SPDL1, Protein Spindly in Homo sapiens (entries 1 to 198 of 396)

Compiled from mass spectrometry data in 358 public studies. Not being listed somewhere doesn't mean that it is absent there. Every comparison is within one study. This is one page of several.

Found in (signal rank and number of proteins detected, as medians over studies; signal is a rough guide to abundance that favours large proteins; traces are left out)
- OVCAR-8 cells: #1100 of 6600 (1 study)
- HEK293 Flp-In cells: #1300 of 8400 (1 study)
- 2-cell embryo: #1300 of 6100 (1 study)
- prostate cancer cells: #2000 of 9600 (1 study)
- LM2 cells: #1800 of 7400 (1 study)
- testis: #1600 of 5700 (1 study)
- Flp-In T-REx 293 cells: #2000 of 8300 (1 study)
- ovarian clear cell carcinoma cells: #1700 of 6100 (1 study)
- SK-OV-3 cells: #1400 of 3900 (3 studies, 910 to 2800)
- germinal vesicle oocytes: #1700 of 6000 (1 study)
- BT-549 cells: #1900 of 7000 (3 studies, 1900 to 2900)
- SK-MEL-2 cells: #1900 of 6600 (1 study)
- MDA-MB-231-LM2 cells: #1800 of 5600 (1 study)
- SNU-C5 cells (Homo sapiens with Escherichia coli): #2300 of 9100 (1 study)
- embryoid bodies: #2100 of 7200 (1 study)
- SNU-C5 cells: #2300 of 8000 (1 study)
- colon organoids: #2200 of 7500 (1 study)
- A1847 cells: #1800 of 4400 (1 study)
- AC16 cells: #2200 of 6500 (2 studies, 1700 to 2600)
- 1321N1 cells: #2800 of 11000 (1 study)
- H1299 cells: #2100 of 5900 (2 studies, 1600 to 2500)
- SKOV3-IP1 cells: #2200 of 6300 (1 study)
- HUVEC-CS cells: #2100 of 5900 (1 study)
- EA.hy926 cells: #2500 of 7900 (2 studies, 1400 to 3600)
- K029A cells: #2300 of 6300 (1 study)
- HEK293T cells: #2400 of 6200 (31 studies, middle half 1800 to 3200)
- cancer cell lines: #2500 of 6600 (1 study)
- transplanted colon organoids: #2500 of 6700 (1 study)
- SaOS-2 cells: #2300 of 5400 (2 studies, 1800 to 2800)
- PANC-1 cells: #2800 of 7800 (3 studies, 2000 to 3000)
- H441 cells: #2900 of 7700 (2 studies, 2000 to 3800)
- A375 cells: #2800 of 7400 (4 studies, 2400 to 3400)
- Mast97 cells: #3100 of 8700 (1 study)
- AC16 cells (Homo sapiens with Severe acute respiratory syndrome coronavirus 2): #2200 of 4400 (1 study)
- KBM-7 cells: #2900 of 7500 (1 study)
- fibroblasts (Homo sapiens with Murine respirovirus): #3000 of 7300 (1 study)
- HMC3 cells: #3100 of 8100 (2 studies, 2900 to 3300)
- HT-29 cells: #2900 of 7100 (2 studies, 2400 to 3500)
- CD4+ CAR-T cells: #2500 of 5100 (1 study)
- OCI-Ly1 cells: #3100 of 7900 (1 study)
- RPTEC/TERT1 cells: #2200 of 4000 (1 study)
- BLM cells: #3100 of 7700 (1 study)
- HFFF-TERT fibroblasts (Homo sapiens with Vaccinia virus): #3000 of 6900 (2 studies, 2500 to 3500)
- QBI-293 cells: #3000 of 7000 (1 study)
- VL-17A cells: #2800 of 6100 (1 study)
- RC-K8 cells: #3300 of 7800 (1 study)
- PEO1 cells: #3000 of 6300 (1 study)
- HAP1 cells: #3200 of 7100 (9 studies, middle half 2300 to 3600)
- A549-ACE2 cells: #2900 of 5700 (2 studies, 2800 to 3000)
- iPSC-derived midbrain progenitor cells: #3100 of 6700 (1 study)
- Hs 578T cells: #2900 of 5600 (2 studies, 1800 to 4000)
- HFFF-TERT fibroblasts: #3200 of 6900 (2 studies, 2600 to 3900)
- EGI-1 cells: #3000 of 5800 (1 study)
- Caco-2 cells: #3200 of 6800 (3 studies, 2400 to 4500)
- Flp-In 293 cells: #3400 of 7700 (1 study)
- HLE-B3 cells: #2700 of 4600 (1 study)
- Jurkat cells: #3400 of 7300 (6 studies, 2400 to 4500)
- Caki-2 cells: #2300 of 3300 (1 study)
- 293T cells (Homo sapiens with Severe acute respiratory syndrome coronavirus 2): #3500 of 7600 (1 study)
- 293T cells: #3500 of 7600 (1 study)
- BJ-5ta cells: #3200 of 6400 (1 study)
- embryonic stem cells: #3600 of 8100 (4 studies, 2900 to 4700)
- THP-1 cells: #3100 of 6100 (5 studies, 2400 to 3900)
- MAST109 cells: #3700 of 8700 (1 study)
- osteosarcoma cells: #3400 of 7100 (1 study)
- HEK293 cells: #3400 of 7100 (25 studies, middle half 2500 to 4000)
- SK-MEL-28 cells: #4200 of 11000 (1 study)
- cancer-associated fibroblasts: #3300 of 6400 (1 study)
- hTERT RPE-1 cells: #3600 of 7800 (2 studies, 2800 to 4400)
- HaCaT cells (Homo sapiens with Human alphaherpesvirus 1): #3100 of 5800 (1 study)
- tumor pericytes: #3100 of 5600 (1 study)
- T-ALL cells: #3500 of 7500 (1 study)
- GAMG cells: #3500 of 7400 (1 study)
- T-REx-293 cells: #3500 of 7100 (2 studies, 3100 to 3900)
- lung: #2800 of 4700 (1 study)
- 22Rv1 cells: #3400 of 6700 (3 studies, 3300 to 4100)
- MCF10A cells: #3300 of 6400 (2 studies, 2900 to 3700)
- Ishikawa cells: #3400 of 6800 (1 study)
- A549-ACE2 cells (Homo sapiens with Severe acute respiratory syndrome coronavirus 2): #3200 of 5700 (2 studies, 3100 to 3300)
- Huh7 cells (Homo sapiens with Severe acute respiratory syndrome coronavirus 2): #3700 of 7600 (1 study)
- Huh7 cells: #3700 of 7600 (7 studies, 2100 to 4700)
- LX-2 cells: #3600 of 7300 (2 studies, 3500 to 3700)
- HCT116 cells: #3900 of 8700 (5 studies, 3600 to 5200)
- Kasumi-1 cells: #2800 of 4200 (1 study)
- TIG-3 cells: #3500 of 6700 (1 study)
- BeWo b30 cells: #2800 of 4000 (1 study)
- choroid plexus organoids: #3500 of 6300 (1 study)
- brain microvascular endothelial cells: #3300 of 5900 (2 studies, 2200 to 4400)
- fibroblasts: #3700 of 7000 (4 studies, 3000 to 4500)
- HFFF-TERT fibroblasts (Homo sapiens with human cytomegalovirus): #3800 of 7300 (1 study)
- SW1990 cells: #3700 of 7000 (1 study)
- K562 cells: #3700 of 7000 (11 studies, middle half 3400 to 4300)
- 1BR3-hTERT cells: #3800 of 7400 (1 study)
- LNCaP cells: #3700 of 6700 (3 studies, 3300 to 5600)
- neural stem cells: #4100 of 8400 (2 studies, 3400 to 4800)
- KCNR cells: #4200 of 8700 (1 study)
- OV81.2 cells: #3800 of 7200 (1 study)
- SUM159PT cells: #3600 of 6400 (3 studies, 3100 to 4100)
- NCI-H23 cells: #3500 of 6100 (2 studies, 2200 to 4800)
- U2OS cells: #4100 of 8000 (5 studies, 2300 to 5400)
- MFM223 and MDA-MB-231 cells: #3800 of 6900 (1 study)
- neural progenitor cells: #4000 of 7500 (2 studies, 3400 to 4500)
- cerebral organoids: #3800 of 6800 (2 studies, 3700 to 3900)
- A549 cells (Homo sapiens with Influenza A virus): #4300 of 8600 (3 studies, 3100 to 4500)
- LM3 cells: #3300 of 5300 (1 study)
- SU.86.86 cells: #4100 of 7900 (1 study)
- induced neurons: #3900 of 7000 (2 studies, 3300 to 4400)
- induced pluripotent stem cells: #4100 of 7800 (11 studies, middle half 2800 to 4600)
- DU145 cells: #3600 of 6200 (2 studies, 3500 to 3800)
- A549 cells (Homo sapiens with Severe acute respiratory syndrome coronavirus 2): #3100 of 4500 (1 study)
- lymphoma cell lines: #4400 of 9100 (1 study)
- A549 cells (Homo sapiens with Simian adenovirus Y25 with Severe acute respiratory syndrome coronavirus 2): #3700 of 6400 (1 study)
- SH-SY5Y cells: #4300 of 8600 (8 studies, middle half 3900 to 4600)
- umbilical vein endothelial cells: #3800 of 6500 (1 study)
- A549 cells: #4000 of 7400 (15 studies, middle half 2900 to 4500)
- MDA-MB-231 cells: #3800 of 6400 (14 studies, middle half 2600 to 4200)
- OVCAR-3 cells: #4400 of 8700 (2 studies, 4300 to 4500)
- SK-N-BE(2) cells: #3600 of 6000 (1 study)
- RCC4 cells: #3800 of 6300 (1 study)
- SK-MEL-147 cells: #4200 of 8000 (1 study)
- LS174T cells: #3700 of 6000 (1 study)
- Caco-2 cells (Homo sapiens with Severe acute respiratory syndrome coronavirus 2): #3700 of 6100 (2 studies, 3000 to 4500)
- T47D cells: #3600 of 5700 (4 studies, 2300 to 4100)
- MCF-7 cells: #4100 of 7300 (11 studies, middle half 3500 to 4400)
- OECM-1 cells: #3900 of 6700 (1 study)
- NB1 cells: #4400 of 8300 (2 studies)
- cultured breast cell line: #4000 of 6900 (1 study)
- hESC-derived organoids: #4100 of 7200 (1 study)
- SNU-423 cells: #3900 of 6600 (1 study)
- HT-1080 cells: #4500 of 8500 (2 studies, 4000 to 4900)
- U937 cells: #4200 of 7300 (1 study)
- KYSE-270 cells: #4500 of 8300 (1 study)
- renal proximal tubular epithelial cells (Homo sapiens with BK polyomavirus): #4300 of 7500 (1 study)
- MDA-MB-468 cells: #4100 of 6700 (3 studies, 2600 to 4500)
- BT-474 cells: #3800 of 5600 (3 studies, 2400 to 5100)
- SK-BR-3 cells: #3800 of 5600 (1 study)
- LNCaP AI cells: #4200 of 6700 (1 study)
- NCI-H1975 cells: #4500 of 7900 (1 study)
- giant cell tumor of bone cells: #4300 of 7000 (1 study)
- trophectoderm-like cells: #4800 of 8600 (1 study)
- foreskin fibroblasts: #4400 of 7200 (1 study)
- osteoblasts: #4400 of 7100 (1 study)
- MEG-01 cells: #4500 of 7400 (1 study)
- bone marrow mesenchymal stem cells: #4500 of 7100 (1 study)
- MD55A3 cells: #4700 of 7700 (1 study)
- A2780 cells: #4700 of 7600 (2 studies, 4300 to 5000)
- SW480 cells: #4800 of 7900 (5 studies, 3900 to 6000)
- iPSC-derived neurons: #4400 of 6600 (1 study)
- NCI-H2030 cells: #4200 of 6200 (1 study)
- CD4+ T cells: #4700 of 7700 (1 study)
- MIA PaCa-2 cells: #4500 of 7000 (1 study)
- LPS141 cells: #4400 of 6600 (1 study)
- iPSC-derived cardiomyocytes: #5700 of 11000 (1 study)
- PC-3 cells: #4700 of 7500 (5 studies, 3400 to 6000)
- Merkel cell carcinoma xenograft tumor (Homo sapiens with Mus musculus): #5600 of 11000 (1 study)
- glioblastoma cells: #5100 of 8700 (2 studies, 4600 to 5600)
- brain endothelial cells: #5000 of 8500 (1 study)
- RKO cells: #4600 of 7000 (1 study)
- GSC456 glioblastoma stem cells: #4600 of 7000 (1 study)
- renal proximal tubular epithelial cells: #4800 of 7500 (1 study)
- NALM-6 cells: #5000 of 8100 (1 study)
- KM12C cells: #4600 of 6800 (1 study)
- kidney tubular epithelial cells: #5400 of 9200 (1 study)
- LP-1 cells: #5100 of 8100 (1 study)
- SEM cells: #5200 of 8100 (1 study)
- SW620 cells: #4900 of 7300 (2 studies, 4700 to 5100)
- HaCaT cells: #5300 of 8400 (3 studies, 3100 to 6500)
- BE(2)-C cells: #5000 of 7400 (1 study)
- A-498 cells: #5000 of 7400 (1 study)
- aortic endothelial cells: #5500 of 8600 (1 study)
- ARPE-19 cells: #5500 of 8300 (1 study)
- iPSC-derived astrocytes (Homo sapiens with JC polyomavirus): #5200 of 7600 (1 study)
- HMy2.C1R cells: #5300 of 7700 (1 study)
- BT-20 cells: #5500 of 8100 (1 study)
- LS180 cells: #6500 of 11000 (1 study)
- lung endothelial cells: #5900 of 8500 (1 study)
- D283 Med cells: #6600 of 9600 (1 study)

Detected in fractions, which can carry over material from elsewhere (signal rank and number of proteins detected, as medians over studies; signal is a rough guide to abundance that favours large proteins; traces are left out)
- HEK293T cells, SEC61b-positive ER membrane vesicles: #500 of 1700 (1 study)
- HEK293T cells, REEP5-positive ER membrane vesicles: #970 of 3700 (1 study)
- fibroblasts, cytosol: #1600 of 6100 (1 study)
- fibroblasts, nucleus: #1700 of 6600 (1 study)
- HEK293F cells, nucleus: #1500 of 5100 (1 study)
- fibroblasts, cytosol (Homo sapiens with Murine respirovirus): #1700 of 5900 (1 study)

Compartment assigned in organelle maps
- nucleus: NCI-H1568 cells, NCI-H1975 cells, NCI-H2009 cells
- nucleosol: HCC827 cells, NCI-H322 cells

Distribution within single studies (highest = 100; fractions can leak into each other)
- autonomic ganglia cancer cell lines 100, endometrium cancer cell lines 68, central nervous system cancer cell lines 60, bone cancer cell lines 58, down to large intestine cancer cell lines 29
- MDA-MB-157 cells 100, HCC38 cells 83, SUM149PT cells 78, CAL-51 cells 77, down to HCC1419 cells 27
- embryoid bodies 100, induced pluripotent stem cells 97, foreskin fibroblasts 35
- induced pluripotent stem cells 100, HT-29 cells 65, RKO cells 35
- foreskin fibroblasts 100, embryonic stem cells 82, embryoid bodies 56
- SU.86.86 cells 100, KYSE-270 cells 77, COR-L24 cells 35, TT cells 19
- HEK293T cells 100, SK-N-AS cells 65, Jurkat cells 38, CAL-33 cells 17
- HEK293T cells 100, RPE1 cells 66, U2OS cells 51, HCT116 cells 29
- HLE cells 100, HLF cells 73, SNU-387 cells 35, PH5CH hepatocytes 21, down to PLC/PRF/5 cells 2
- BLM cells 100, SK-MEL-2 cells 62, LPS141 cells 62, SK-MEL-147 cells 55, down to A431 cells 12
- HLE cells 100, HLF cells 72, SNU-387 cells 34, PH5CH-LTm cells 27, down to PLC/PRF/5 cells 2
- fractions of neural stem cells: cytosol 100, whole 85, nucleus 45
- fractions of HEK293T cells: REEP5-positive ER membrane vesicles 100, microsomes 30, whole 27